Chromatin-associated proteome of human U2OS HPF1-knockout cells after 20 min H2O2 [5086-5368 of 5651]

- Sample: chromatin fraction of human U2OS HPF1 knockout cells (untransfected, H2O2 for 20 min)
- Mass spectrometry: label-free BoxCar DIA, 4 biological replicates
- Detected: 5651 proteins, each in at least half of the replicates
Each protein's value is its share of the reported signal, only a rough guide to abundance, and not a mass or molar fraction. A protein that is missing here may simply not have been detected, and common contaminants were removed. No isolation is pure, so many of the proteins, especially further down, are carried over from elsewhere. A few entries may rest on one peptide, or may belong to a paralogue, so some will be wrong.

- B4GALT5 Beta-1,4-galactosyltransferase 5  3.7 ppm, usual location: Golgi
- ECPAS Proteasome adapter and scaffold protein ECM29  3.7 ppm, found in 3 of 4, usual location: endoplasmic reticulum and endosome
- AEBP1 Adipocyte enhancer-binding protein 1  3.7 ppm, usual location: secreted and cytoplasm
- PFAS Phosphoribosylformylglycinamidine synthase  3.7 ppm, found in 3 of 4, usual location: cytoplasm
- SETD5 Histone-lysine N-methyltransferase SETD5  3.7 ppm, usual location: nucleus and chromosome
- RMC1 Regulator of MON1-CCZ1 complex  3.7 ppm, usual location: lysosome and late endosome membrane
- GATB Glutamyl-tRNA(Gln) amidotransferase subunit B, mitochondrial  3.7 ppm, found in 3 of 4, usual location: mitochondrion
- DOCK2 Dedicator of cytokinesis protein 2  3.7 ppm, found in 2 of 4, usual location: endomembrane system and cytoplasm
- ANAPC16 Anaphase-promoting complex subunit 16  3.7 ppm, found in 3 of 4, usual location: cytoplasm and nucleus
- EHD3 EH domain-containing protein 3  3.7 ppm, usual location: recycling endosome membrane and cell membrane
- GNPDA1 Glucosamine-6-phosphate deaminase 1  3.7 ppm, found in 3 of 4, usual location: cytoplasm
- CCDC93 Coiled-coil domain-containing protein 93  3.7 ppm, usual location: early endosome
- UBASH3B Ubiquitin-associated and SH3 domain-containing protein B  3.7 ppm, usual location: cytoplasm and nucleus
- SLIT2 Slit homolog 2 protein  3.7 ppm, usual location: secreted
- MKRN2 E3 ubiquitin-protein ligase makorin-2  3.7 ppm, usual location: cytoplasm and nucleus
- MTPN Myotrophin  3.6 ppm, found in 3 of 4, usual location: cytoplasm and nucleus
- ABHD5 1-acylglycerol-3-phosphate O-acyltransferase ABHD5  3.6 ppm, found in 3 of 4, usual location: cytoplasm and lipid droplet
- SCAMP1 Secretory carrier-associated membrane protein 1  3.6 ppm, usual location: Golgi and recycling endosome membrane
- RAB4B Ras-related protein Rab-4B  3.6 ppm, usual location: cell membrane and early endosome membrane
- CEP290 Centrosomal protein of 290 kDa  3.6 ppm, found in 2 of 4, usual location: cytoplasm and cytoskeleton
- RTN4RL2 Reticulon-4 receptor-like 2  3.6 ppm, usual location: cell membrane and membrane raft
- YTHDC2 3'-5' RNA helicase YTHDC2  3.6 ppm, usual location: cytoplasm and perinuclear region
- LTA4H Leukotriene A-4 hydrolase  3.6 ppm, found in 3 of 4, usual location: cytoplasm
- CTSV Cathepsin L2  3.6 ppm, usual location: lysosome
- REEP6 Receptor expression-enhancing protein 6  3.5 ppm, usual location: endoplasmic reticulum and cytoplasmic vesicle
- XPO4 Exportin-4  3.5 ppm, found in 2 of 4, usual location: cytoplasm and nucleus
- PLEKHO2 Pleckstrin homology domain-containing family O member 2  3.5 ppm, found in 3 of 4
- ZNF32 Zinc finger protein 32  3.5 ppm, usual location: nucleus
- PPP5C Serine/threonine-protein phosphatase 5  3.5 ppm, usual location: nucleus and cytoplasm
- EIF2B5 Translation initiation factor eIF2B subunit epsilon  3.5 ppm, usual location: cytoplasm and cytosol
- TRIM32 E3 ubiquitin-protein ligase TRIM32  3.5 ppm, usual location: cytoplasm and mitochondrion
- ZFHX4 Zinc finger homeobox protein 4  3.5 ppm, usual location: nucleus
- QSOX1 Sulfhydryl oxidase 1  3.5 ppm, found in 3 of 4, usual location: Golgi and secreted
- CFAP57 Cilia- and flagella-associated protein 57  3.5 ppm, found in 3 of 4, usual location: cytoplasm and cytoskeleton
- CASC3 Protein CASC3  3.5 ppm, found in 3 of 4, usual location: cytoplasm and perinuclear region
- ZC3H7B Zinc finger CCCH domain-containing protein 7B  3.5 ppm, usual location: nucleus
- TACC2 Transforming acidic coiled-coil-containing protein 2  3.5 ppm, usual location: cytoplasm and nucleus
- GGCT Gamma-glutamylcyclotransferase  3.5 ppm
- OTUD7B OTU domain-containing protein 7B  3.5 ppm, usual location: cytoplasm and nucleus
- GFPT1 Glutamine--fructose-6-phosphate aminotransferase [isomerizing] 1  3.5 ppm, found in 3 of 4
- PNP Purine nucleoside phosphorylase  3.5 ppm, usual location: cytoplasm
- OPHN1 Oligophrenin-1  3.5 ppm, found in 3 of 4, usual location: postsynapse and presynapse
- VPS53 Vacuolar protein sorting-associated protein 53 homolog  3.5 ppm, usual location: Golgi and endosome membrane
- BAHD1 Bromo adjacent homology domain-containing 1 protein  3.5 ppm, found in 3 of 4, usual location: nucleus and chromosome
- C14orf93 Uncharacterized protein C14orf93  3.5 ppm, usual location: secreted
- GRK6 G protein-coupled receptor kinase 6  3.4 ppm, usual location: membrane
- SLX4IP Protein SLX4IP  3.4 ppm
- GPANK1 G patch domain and ankyrin repeat-containing protein 1  3.4 ppm, found in 3 of 4
- MAP4K2 Mitogen-activated protein kinase kinase kinase kinase 2  3.4 ppm, found in 3 of 4, usual location: cytoplasm and basolateral cell membrane
- CRYBG1 Beta/gamma crystallin domain-containing protein 1  3.4 ppm
- ATL1 Atlastin-1  3.4 ppm, found in 3 of 4, usual location: endoplasmic reticulum and Golgi
- TCTN3 Tectonic-3  3.4 ppm, found in 3 of 4, usual location: membrane
- PLD1 Phospholipase D1  3.4 ppm, usual location: cytoplasm and perinuclear region
- HSF1 Heat shock factor protein 1  3.4 ppm, found in 2 of 4, usual location: nucleus and cytoplasm
- PHLDA3 Pleckstrin homology-like domain family A member 3  3.4 ppm, usual location: cytoplasm and membrane
- SOX21 Transcription factor SOX-21  3.4 ppm, usual location: nucleus
- YRDC Threonylcarbamoyl-AMP synthase  3.4 ppm, usual location: cytoplasm and mitochondrion
- ITPRID2 Protein ITPRID2  3.4 ppm, found in 3 of 4, usual location: cytoplasm
- RAB30 Ras-related protein Rab-30  3.4 ppm, found in 3 of 4, usual location: membrane and Golgi
- MTMR6 Phosphatidylinositol-3,5-bisphosphate 3-phosphatase MTMR6  3.3 ppm, usual location: cytoplasm and endoplasmic reticulum
- DHTKD1 2-oxoadipate dehydrogenase complex component E1  3.3 ppm, found in 3 of 4, usual location: mitochondrion
- ARL1 ADP-ribosylation factor-like protein 1  3.3 ppm, found in 2 of 4, usual location: Golgi and membrane
- QRICH1 Transcriptional regulator QRICH1  3.3 ppm, found in 3 of 4, usual location: nucleus and cytoplasm
- OSTF1 Osteoclast-stimulating factor 1  3.3 ppm, found in 3 of 4, usual location: cytoplasm
- VAC14 Protein VAC14 homolog  3.3 ppm, found in 3 of 4, usual location: endosome membrane and microsome membrane
- MT-CO3 Cytochrome c oxidase subunit 3  3.3 ppm, found in 3 of 4, usual location: mitochondrion
- RBPMS RNA-binding protein with multiple splicing  3.3 ppm, usual location: nucleus and cytoplasm
- COMMD8 COMM domain-containing protein 8  3.3 ppm, usual location: cytoplasm and nucleus
- UPF3B Regulator of nonsense transcripts 3B  3.3 ppm, usual location: nucleus and cytoplasm
- PROSER2 Proline and serine-rich protein 2  3.3 ppm, found in 2 of 4
- LRRC8C Volume-regulated anion channel subunit LRRC8C  3.3 ppm, usual location: cell membrane and endoplasmic reticulum
- ZKSCAN8 Zinc finger protein with KRAB and SCAN domains 8  3.3 ppm, usual location: nucleus
- NHLRC2 NHL repeat-containing protein 2  3.3 ppm, usual location: cytoplasm and cytosol
- GTPBP1 GTP-binding protein 1  3.3 ppm, found in 3 of 4, usual location: cytoplasm
- TJP3 Tight junction protein ZO-3  3.3 ppm, usual location: cell membrane and cell junction
- SRPX Sushi repeat-containing protein SRPX  3.2 ppm, found in 2 of 4, usual location: cell surface
- LSM11 U7 snRNA-associated Sm-like protein LSm11  3.2 ppm, found in 3 of 4, usual location: nucleus
- ELFN2 Protein phosphatase 1 regulatory subunit 29  3.2 ppm, found in 3 of 4, usual location: membrane
- TIMM29 Mitochondrial import inner membrane translocase subunit Tim29  3.2 ppm, usual location: mitochondrion
- DUSP14 Dual specificity protein phosphatase 14  3.2 ppm
- ZC3H10 Zinc finger CCCH domain-containing protein 10  3.2 ppm, found in 3 of 4, usual location: nucleus
- TRIP4 Activating signal cointegrator 1  3.2 ppm, usual location: nucleus and cytoplasm
- ARFRP1 ADP-ribosylation factor-related protein 1  3.2 ppm, found in 3 of 4, usual location: Golgi
- LOXL1 Lysyl oxidase homolog 1  3.2 ppm, usual location: secreted and extracellular space
- CPNE1 Copine-1  3.2 ppm, usual location: nucleus and cytoplasm
- ZNF518B Zinc finger protein 518B  3.2 ppm, usual location: nucleus
- GOSR1 Golgi SNAP receptor complex member 1  3.2 ppm, usual location: Golgi
- SPATS2 Spermatogenesis-associated serine-rich protein 2  3.1 ppm, found in 3 of 4, usual location: cytoplasm
- HAPLN3 Hyaluronan and proteoglycan link protein 3  3.1 ppm, usual location: secreted and extracellular space
- DGLUCY D-glutamate cyclase, mitochondrial  3.1 ppm, usual location: mitochondrion
- DCAF8 DDB1- and CUL4-associated factor 8  3.1 ppm, found in 2 of 4, usual location: nucleus and cytoplasm
- GCLC Glutamate--cysteine ligase catalytic subunit  3.1 ppm
- PDP2 [Pyruvate dehydrogenase [acetyl-transferring]]-phosphatase 2, mitochondrial  3.1 ppm, found in 3 of 4, usual location: mitochondrion
- DIAPH1 Protein diaphanous homolog 1  3.1 ppm, usual location: cell membrane and cell projection
- IGBP1 Immunoglobulin-binding protein 1  3.1 ppm, found in 3 of 4, usual location: cytoplasm
- HOMER1 Homer protein homolog 1  3.1 ppm, usual location: cytoplasm and postsynaptic density
- PSAT1 Phosphoserine aminotransferase  3.1 ppm
- RNF6 E3 ubiquitin-protein ligase RNF6  3.1 ppm, usual location: nucleus and cytoplasm
- MAPKAP1 Target of rapamycin complex 2 subunit MAPKAP1  3.1 ppm, found in 3 of 4, usual location: cell membrane and endoplasmic reticulum
- LTV1 Protein LTV1 homolog  3.1 ppm, found in 3 of 4, usual location: cytoplasm
- RASSF7 Ras association domain-containing protein 7  3.1 ppm, found in 3 of 4, usual location: cytoplasm and cytoskeleton
- RASA1 Ras GTPase-activating protein 1  3.1 ppm, usual location: cytoplasm
- TBRG1 Transforming growth factor beta regulator 1  3.1 ppm, found in 3 of 4, usual location: nucleus
- SLFN12 Ribonuclease SLFN12  3.1 ppm, usual location: nucleus and cytoplasm
- SERPINE2 Glia-derived nexin  3.1 ppm, usual location: secreted and extracellular space
- BCL2L12 Bcl-2-like protein 12  3 ppm, found in 3 of 4
- KIF11 Kinesin-like protein KIF11  3 ppm, found in 3 of 4, usual location: cytoplasm and cytoskeleton
- PTCH1 Protein patched homolog 1  3 ppm, found in 2 of 4, usual location: cell membrane
- JTB Protein JTB  3 ppm, usual location: membrane and mitochondrion
- HGH1 Protein HGH1 homolog  3 ppm
- TCF4 Transcription factor 4  3 ppm, usual location: nucleus
- LATS1 Serine/threonine-protein kinase LATS1  3 ppm, found in 3 of 4, usual location: cytoplasm and cytoskeleton
- GLI3 Transcriptional activator GLI3  3 ppm, found in 3 of 4, usual location: nucleus and cytoplasm
- ADGRA3 Adhesion G protein-coupled receptor A3  3 ppm, usual location: membrane
- ASB3 Ankyrin repeat and SOCS box protein 3  3 ppm, found in 3 of 4, usual location: cytoplasm
- DPP7 Dipeptidyl peptidase 2  3 ppm, usual location: lysosome and cytoplasmic vesicle
- PPP4R3A Serine/threonine-protein phosphatase 4 regulatory subunit 3A  3 ppm, found in 3 of 4, usual location: cytoplasm and cytoskeleton
- DIPK2A Divergent protein kinase domain 2A  3 ppm, found in 3 of 4, usual location: cytoplasmic vesicle and copi-coated vesicle
- PGS1 CDP-diacylglycerol--glycerol-3-phosphate 3-phosphatidyltransferase, mitochondrial  3 ppm, usual location: mitochondrion
- PACC1 Proton-activated chloride channel  2.9 ppm, found in 3 of 4, usual location: cell membrane
- TSEN34 tRNA-splicing endonuclease subunit Sen34  2.9 ppm, usual location: nucleus and nucleolus
- UBR5 E3 ubiquitin-protein ligase UBR5  2.9 ppm, usual location: nucleus and cytoplasm
- SENP6 Sentrin-specific protease 6  2.9 ppm, usual location: nucleus
- ADAMTSL4 ADAMTS-like protein 4  2.9 ppm, found in 3 of 4, usual location: secreted and extracellular space
- SPAG7 Sperm-associated antigen 7  2.9 ppm, usual location: nucleus
- MIER2 Mesoderm induction early response protein 2  2.9 ppm, usual location: nucleus
- LAMA2 Laminin subunit alpha-2  2.9 ppm, found in 3 of 4, usual location: secreted and extracellular space
- WWP1 NEDD4-like E3 ubiquitin-protein ligase WWP1  2.9 ppm, found in 3 of 4, usual location: cytoplasm and cell membrane
- ESD S-formylglutathione hydrolase  2.9 ppm, usual location: cytoplasm and cytoplasmic vesicle
- FKBP15 FK506-binding protein 15  2.9 ppm, usual location: cytoplasm and cell projection
- OPN1LW/OPN1MW/RHO Long-wave-sensitive opsin 1  2.9 ppm, found in 2 of 4, usual location: membrane
- SUPT7L STAGA complex 65 subunit gamma  2.9 ppm, usual location: nucleus
- POLB DNA polymerase beta  2.9 ppm, found in 3 of 4, usual location: nucleus and cytoplasm
- SMURF2 E3 ubiquitin-protein ligase SMURF2  2.9 ppm, usual location: nucleus and cytoplasm
- FAS Tumor necrosis factor receptor superfamily member 6  2.9 ppm, usual location: cell membrane and membrane raft
- NID1 Nidogen-1  2.9 ppm, found in 3 of 4, usual location: secreted and extracellular space
- METTL9 Protein-L-histidine N-pros-methyltransferase  2.8 ppm, found in 2 of 4, usual location: endoplasmic reticulum and mitochondrion
- TRMT61A tRNA (adenine(58)-N(1))-methyltransferase catalytic subunit TRMT61A  2.8 ppm, found in 3 of 4, usual location: nucleus
- TSBP1 Testis-expressed basic protein 1  2.8 ppm, found in 2 of 4, usual location: membrane
- COL9A2 Collagen alpha-2(IX) chain  2.8 ppm, found in 3 of 4, usual location: secreted and extracellular space
- PHLDA1 Pleckstrin homology-like domain family A member 1  2.8 ppm, usual location: cytoplasm and cytoplasmic vesicle
- RSPRY1 RING finger and SPRY domain-containing protein 1  2.8 ppm, found in 2 of 4, usual location: secreted
- FAM171A1 Protein FAM171A1  2.8 ppm, found in 3 of 4, usual location: cell membrane
- EML3 Echinoderm microtubule-associated protein-like 3  2.8 ppm, usual location: cytoplasm and cytoskeleton
- PLAU Urokinase-type plasminogen activator  2.8 ppm, found in 3 of 4, usual location: secreted
- ICMT Protein-S-isoprenylcysteine O-methyltransferase  2.8 ppm, found in 2 of 4, usual location: endoplasmic reticulum
- SLF2 SMC5-SMC6 complex localization factor protein 2  2.8 ppm, usual location: nucleus and pml body
- GOLGA5 Golgin subfamily A member 5  2.8 ppm, usual location: Golgi
- RAD9A Cell cycle checkpoint control protein RAD9A  2.8 ppm, usual location: nucleus
- KIAA1191 Putative monooxygenase p33MONOX  2.8 ppm, usual location: cytoplasm
- ADSS2 Adenylosuccinate synthetase isozyme 2  2.8 ppm, found in 3 of 4, usual location: cytoplasm and mitochondrion
- ASCC2 Activating signal cointegrator 1 complex subunit 2  2.7 ppm, found in 3 of 4, usual location: nucleus
- KDM4B Lysine-specific demethylase 4B  2.7 ppm, usual location: nucleus
- CCDC148 Coiled-coil domain-containing protein 148  2.7 ppm, found in 2 of 4
- RASA2 Ras GTPase-activating protein 2  2.7 ppm, usual location: cytoplasm and perinuclear region
- ZNHIT1 Zinc finger HIT domain-containing protein 1  2.7 ppm, found in 3 of 4, usual location: nucleus
- CCNE1 G1/S-specific cyclin-E1  2.7 ppm, found in 3 of 4, usual location: nucleus
- METTL14 N(6)-adenosine-methyltransferase non-catalytic subunit METTL14  2.7 ppm, found in 3 of 4, usual location: nucleus
- SYNGR3 Synaptogyrin-3  2.7 ppm, found in 3 of 4, usual location: cytoplasmic vesicle and secretory vesicle
- EFEMP1 EGF-containing fibulin-like extracellular matrix protein 1  2.7 ppm, found in 3 of 4, usual location: secreted and extracellular space
- KPNA7 Importin subunit alpha-8  2.7 ppm, found in 2 of 4, usual location: nucleus
- IFRD2 Interferon-related developmental regulator 2  2.7 ppm
- SNX14 Sorting nexin-14  2.7 ppm, found in 3 of 4, usual location: lysosome and late endosome membrane
- CAST Calpastatin  2.7 ppm
- FBXO5 F-box only protein 5  2.7 ppm, usual location: nucleus and cytoplasm
- SLC39A9 Zinc transporter ZIP9  2.7 ppm, found in 3 of 4, usual location: Golgi and cell membrane
- PITPNM1 Membrane-associated phosphatidylinositol transfer protein 1  2.7 ppm, found in 3 of 4, usual location: cytoplasm and Golgi
- FSD1 Fibronectin type III and SPRY domain-containing protein 1  2.7 ppm, usual location: cytoplasm and cytoskeleton
- TNFRSF12A Tumor necrosis factor receptor superfamily member 12A  2.7 ppm, usual location: membrane
- SOD1 Superoxide dismutase [Cu-Zn]  2.7 ppm, usual location: cytoplasm and nucleus
- REEP2 Receptor expression-enhancing protein 2  2.7 ppm, found in 3 of 4, usual location: membrane
- PKP3 Plakophilin-3  2.7 ppm, usual location: nucleus and cell junction
- PSMD5 26S proteasome non-ATPase regulatory subunit 5  2.6 ppm, found in 3 of 4
- SLC7A11 Cystine/glutamate transporter  2.6 ppm, usual location: cell membrane and cell projection
- NUBP1 Cytosolic Fe-S cluster assembly factor NUBP1  2.6 ppm, usual location: cytoplasm and nucleus
- ADGRB1 Adhesion G protein-coupled receptor B1  2.6 ppm, found in 2 of 4, usual location: cell membrane and cell projection
- FGD4 FYVE, RhoGEF and PH domain-containing protein 4  2.6 ppm, usual location: cytoplasm and cytoskeleton
- TAX1BP1 Tax1-binding protein 1  2.6 ppm, found in 3 of 4, usual location: cytoplasm and mitochondrion
- SCYL2 SCY1-like protein 2  2.6 ppm, found in 3 of 4, usual location: cytoplasmic vesicle and clathrin-coated vesicle
- MNDA Myeloid cell nuclear differentiation antigen  2.6 ppm, found in 2 of 4, usual location: nucleus and cytoplasm
- ARHGEF39 Rho guanine nucleotide exchange factor 39  2.6 ppm, found in 3 of 4, usual location: cell membrane
- ASXL1 Polycomb group protein ASXL1  2.6 ppm, usual location: nucleus
- ATP5MC2 ATP synthase F(0) complex subunit C2, mitochondrial  2.6 ppm, usual location: mitochondrion
- CASZ1 Zinc finger protein castor homolog 1  2.6 ppm, usual location: nucleus
- ZBTB17 Zinc finger and BTB domain-containing protein 17  2.6 ppm, usual location: nucleus
- FUNDC1 FUN14 domain-containing protein 1  2.6 ppm, found in 3 of 4, usual location: mitochondrion
- FAM107B Protein FAM107B  2.6 ppm
- ZBTB14 Zinc finger and BTB domain-containing protein 14  2.6 ppm, usual location: nucleus
- CDK16 Cyclin-dependent kinase 16  2.6 ppm, found in 3 of 4, usual location: cytoplasm and cytoplasmic vesicle
- RNASET2 Ribonuclease T2  2.6 ppm, usual location: secreted and lysosome
- RPLP1 Large ribosomal subunit protein P1  2.6 ppm
- EGLN1 Egl nine homolog 1  2.6 ppm, usual location: cytoplasm and nucleus
- PPM1A Protein phosphatase 1A  2.6 ppm, usual location: nucleus and cytoplasm
- UBE2R2 Ubiquitin-conjugating enzyme E2 R2  2.5 ppm, found in 3 of 4
- ATP6V0A2 V-type proton ATPase 116 kDa subunit a 2  2.5 ppm, found in 3 of 4, usual location: cell membrane and endosome membrane
- ZFP41 Zinc finger protein 41 homolog  2.5 ppm, usual location: nucleus
- VPS13C Intermembrane lipid transfer protein VPS13C  2.5 ppm, usual location: mitochondrion and lipid droplet
- SH3PXD2A SH3 and PX domain-containing protein 2A  2.5 ppm, usual location: cytoplasm and cell projection
- HDAC9 Histone deacetylase 9  2.5 ppm, found in 2 of 4, usual location: nucleus
- ODF2 Outer dense fiber protein 2  2.5 ppm, found in 3 of 4, usual location: cytoplasm and cytoskeleton
- OSBPL5 Oxysterol-binding protein-related protein 5  2.5 ppm, usual location: endoplasmic reticulum
- RAP2C Ras-related protein Rap-2c  2.5 ppm, found in 3 of 4, usual location: cytoplasm and recycling endosome membrane
- SLC35F6 Solute carrier family 35 member F6  2.5 ppm, usual location: mitochondrion and lysosome
- CIBAR1 CBY1-interacting BAR domain-containing protein 1  2.5 ppm, usual location: cytoplasm and cytoskeleton
- TRAF4 TNF receptor-associated factor 4  2.5 ppm, found in 3 of 4, usual location: cytoplasm and nucleus
- DOCK10 Dedicator of cytokinesis protein 10  2.5 ppm, usual location: nucleus and cytoplasm
- FLJ13984 Methyltransferase-like protein 8  2.5 ppm
- REEP3 Receptor expression-enhancing protein 3  2.5 ppm, found in 2 of 4, usual location: endoplasmic reticulum
- MAPK14 Mitogen-activated protein kinase 14  2.4 ppm, found in 2 of 4, usual location: cytoplasm and nucleus
- HOMER2 Homer protein homolog 2  2.4 ppm, usual location: cytoplasm and cell membrane
- UBR4 E3 ubiquitin-protein ligase UBR4  2.4 ppm, usual location: cytoplasm and cytoskeleton
- LPGAT1 Acyl-CoA:lysophosphatidylglycerol acyltransferase 1  2.4 ppm, usual location: endoplasmic reticulum
- COMMD4 COMM domain-containing protein 4  2.4 ppm, found in 3 of 4, usual location: cytoplasm and nucleus
- MPHOSPH9 M-phase phosphoprotein 9  2.4 ppm, found in 3 of 4, usual location: cytoplasm and cytoskeleton
- GCAT 2-amino-3-ketobutyrate coenzyme A ligase, mitochondrial  2.4 ppm, found in 2 of 4, usual location: mitochondrion and nucleus
- DEGS1 Sphingolipid delta(4)-desaturase DES1  2.4 ppm, found in 3 of 4, usual location: mitochondrion and endoplasmic reticulum
- SNX10 Sorting nexin-10  2.4 ppm, found in 3 of 4, usual location: cytoplasm and endosome membrane
- ZNF496 Zinc finger protein 496  2.4 ppm, usual location: nucleus
- WASHC5 WASH complex subunit 5  2.4 ppm, usual location: cytoplasm and cytosol
- SLC2A12 Solute carrier family 2, facilitated glucose transporter member 12  2.4 ppm, usual location: cell membrane and endomembrane system
- COL11A1 Collagen alpha-1(XI) chain  2.4 ppm, usual location: secreted and extracellular space
- TRMT1 tRNA (guanine(26)-N(2))-dimethyltransferase  2.4 ppm, found in 3 of 4, usual location: mitochondrion and nucleus
- PHACTR4 Phosphatase and actin regulator 4  2.4 ppm, found in 3 of 4, usual location: cytoplasm and cell projection
- AP5M1 AP-5 complex subunit mu-1  2.4 ppm, found in 3 of 4, usual location: cytoplasm and cytosol
- PIP4P1 Type 1 phosphatidylinositol 4,5-bisphosphate 4-phosphatase  2.4 ppm, found in 3 of 4, usual location: late endosome membrane and lysosome
- APC Adenomatous polyposis coli protein  2.4 ppm, found in 3 of 4, usual location: cell junction and adherens junction
- CARD10 Caspase recruitment domain-containing protein 10  2.4 ppm, found in 3 of 4, usual location: cytoplasm
- ZNF726 Zinc finger protein 726  2.3 ppm, found in 3 of 4, usual location: nucleus
- CGREF1 Cell growth regulator with EF hand domain protein 1  2.3 ppm, usual location: secreted
- SEMA6B Semaphorin-6B  2.3 ppm, found in 3 of 4, usual location: cell membrane
- RNF185 E3 ubiquitin-protein ligase RNF185  2.3 ppm, found in 3 of 4, usual location: mitochondrion and endoplasmic reticulum
- EXTL3 Exostosin-like 3  2.3 ppm, found in 2 of 4, usual location: endoplasmic reticulum and Golgi
- DDA1 DET1- and DDB1-associated protein 1  2.3 ppm, found in 3 of 4
- MAGED1 Melanoma-associated antigen D1  2.3 ppm, usual location: cytoplasm and cell membrane
- PDCD6 Programmed cell death protein 6  2.3 ppm, found in 2 of 4, usual location: endoplasmic reticulum and cytoplasmic vesicle
- MLLT11 Protein AF1q  2.3 ppm, usual location: nucleus and cytoplasm
- DHRS4L2 Dehydrogenase/reductase SDR family member 4-like 2  2.3 ppm, found in 3 of 4, usual location: secreted
- CLK4 Dual specificity protein kinase CLK4  2.3 ppm, found in 3 of 4, usual location: nucleus
- MELTF Melanotransferrin  2.3 ppm, usual location: cell membrane
- FOXC1 Forkhead box protein C1  2.3 ppm, found in 3 of 4, usual location: nucleus
- ARFGEF1 Brefeldin A-inhibited guanine nucleotide-exchange protein 1  2.3 ppm, usual location: cytoplasm and perinuclear region
- FKBP5 Peptidyl-prolyl cis-trans isomerase FKBP5  2.3 ppm, found in 2 of 4, usual location: cytoplasm and nucleus
- WASHC4 WASH complex subunit 4  2.3 ppm, usual location: early endosome
- SLC39A7 Zinc transporter SLC39A7  2.3 ppm, found in 3 of 4, usual location: endoplasmic reticulum and Golgi
- ABAT 4-aminobutyrate aminotransferase, mitochondrial  2.3 ppm, found in 3 of 4, usual location: mitochondrion
- CCND1 G1/S-specific cyclin-D1  2.3 ppm, found in 2 of 4, usual location: nucleus and cytoplasm
- GET4 Golgi to ER traffic protein 4 homolog  2.3 ppm, usual location: cytoplasm and cytosol
- PLEKHA1 Pleckstrin homology domain-containing family A member 1  2.2 ppm, found in 3 of 4, usual location: cytoplasm and cell membrane
- COBLL1 Cordon-bleu protein-like 1  2.2 ppm, found in 3 of 4
- UBE2D2 Ubiquitin-conjugating enzyme E2 D2  2.2 ppm
- MGRN1 E3 ubiquitin-protein ligase MGRN1  2.2 ppm, found in 3 of 4, usual location: early endosome and cytoplasm
- CRCP DNA-directed RNA polymerase III subunit RPC9  2.2 ppm, usual location: nucleus and cell membrane
- MAP3K9 Mitogen-activated protein kinase kinase kinase 9  2.2 ppm, found in 3 of 4
- TAB2 TGF-beta-activated kinase 1 and MAP3K7-binding protein 2  2.2 ppm, found in 3 of 4, usual location: membrane and endosome membrane
- BRCA2 Breast cancer type 2 susceptibility protein  2.2 ppm, usual location: nucleus and cytoplasm
- KLK6 Kallikrein-6  2.2 ppm, found in 3 of 4, usual location: secreted and nucleus
- TEAD3 Transcriptional enhancer factor TEF-5  2.2 ppm
- GNL1 Guanine nucleotide-binding protein-like 1  2.2 ppm, found in 2 of 4
- PCDHA5/PCDHA11 Protocadherin alpha-5  2.2 ppm, found in 3 of 4, usual location: cell membrane
- ARSB Arylsulfatase B  2.2 ppm, found in 3 of 4, usual location: lysosome and cell surface
- GOLGA6L10 Putative golgin subfamily A member 6-like protein 10  2.2 ppm
- TNPO3 Transportin-3  2.1 ppm, usual location: nucleus and cytoplasm
- TRIM27 Zinc finger protein RFP  2.1 ppm, found in 2 of 4, usual location: nucleus and cytoplasm
- RHOB Rho-related GTP-binding protein RhoB  2.1 ppm, found in 3 of 4, usual location: late endosome membrane and cell membrane
- PAPSS1 Bifunctional 3'-phosphoadenosine 5'-phosphosulfate synthase 1  2.1 ppm, found in 3 of 4
- MIA2 Melanoma inhibitory activity protein 2  2.1 ppm, found in 3 of 4, usual location: endoplasmic reticulum
- IP6K1 Inositol hexakisphosphate kinase 1  2.1 ppm, found in 3 of 4, usual location: cytoplasm and nucleus
- DUSP12 Dual specificity protein phosphatase 12  2.1 ppm, found in 3 of 4, usual location: nucleus and cytoplasm
- LYRM1 LYR motif-containing protein 1  2.1 ppm, found in 3 of 4, usual location: nucleus
- SUGT1 Protein SGT1 homolog  2.1 ppm, usual location: cytoplasm and nucleus
- CNOT6L/CNOT6 CCR4-NOT transcription complex subunit 6-like  2.1 ppm, found in 2 of 4, usual location: cytoplasm and nucleus
- PPP1R12C Protein phosphatase 1 regulatory subunit 12C  2.1 ppm, usual location: cytoplasm and cytoskeleton
- G6PC3 Glucose-6-phosphatase 3  2.1 ppm, found in 2 of 4, usual location: endoplasmic reticulum
- ACAT1 Acetyl-CoA acetyltransferase, mitochondrial  2.1 ppm
- SBF1 Myotubularin-related protein 5  2.1 ppm, usual location: cytoplasm and perinuclear region
- DKK3 Dickkopf-related protein 3  2.1 ppm, found in 3 of 4, usual location: secreted
- SMARCAL1 SWI/SNF-related matrix-associated actin-dependent regulator of chromatin subfamily A-like protein 1  2.1 ppm, found in 3 of 4, usual location: nucleus
- DIXDC1 Dixin  2.1 ppm, usual location: cell junction and focal adhesion
- SCAP Sterol regulatory element-binding protein cleavage-activating protein  2.1 ppm, found in 3 of 4, usual location: endoplasmic reticulum and Golgi
- DCP2 m7GpppN-mRNA hydrolase  2.1 ppm, usual location: cytoplasm and p-body
- PDPK1 3-phosphoinositide-dependent protein kinase 1  2 ppm, usual location: cytoplasm and nucleus
- FAM83D Protein FAM83D  2 ppm, found in 3 of 4, usual location: cytoplasm and cytoskeleton
- COMMD10 COMM domain-containing protein 10  2 ppm, found in 2 of 4, usual location: cytoplasm and nucleus